## Trim35, E3 ubiquitin-protein ligase TRIM35 in Rattus norvegicus

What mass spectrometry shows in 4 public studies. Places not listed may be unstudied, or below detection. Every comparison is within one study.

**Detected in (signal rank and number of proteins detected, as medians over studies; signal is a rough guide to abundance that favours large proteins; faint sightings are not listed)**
- kidney tubules: rank 2000 of 5900 (1 study)
- glomerulus: rank 3100 of 6200 (1 study)
- INS-1E cells: rank 4300 of 10000 (1 study)
- heart primordium: rank 4200 of 7200 (1 study)
- primitive heart tube: rank 4700 of 7100 (1 study)

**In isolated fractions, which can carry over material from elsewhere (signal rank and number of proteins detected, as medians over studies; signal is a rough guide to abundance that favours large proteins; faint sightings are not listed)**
- INS-1E cells, nucleus: rank 1200 of 9300 (1 study)

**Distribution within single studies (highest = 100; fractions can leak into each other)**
- fractions of INS-1E cells: nucleus 100, cytoplasm 15, whole 12, membranes 7

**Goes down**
- thapsigargin 200 nM (4 h) vs untreated [rat INS-1E insulinoma cells]: 2.3x (n=2)
- thapsigargin 200 nM (16 h) vs untreated [rat INS-1E insulinoma cells]: 2.7x (n=2)
- thapsigargin 200 nM (24 h) vs untreated [rat INS-1E insulinoma cells]: 2.4x (n=2)

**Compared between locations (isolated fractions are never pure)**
- membrane fraction vs total lysate [Rattus norvegicus INS-1E cells]: 2.1x lower (n=3)
- nucleus vs total lysate [Rattus norvegicus INS-1E cells]: 8x higher (n=3)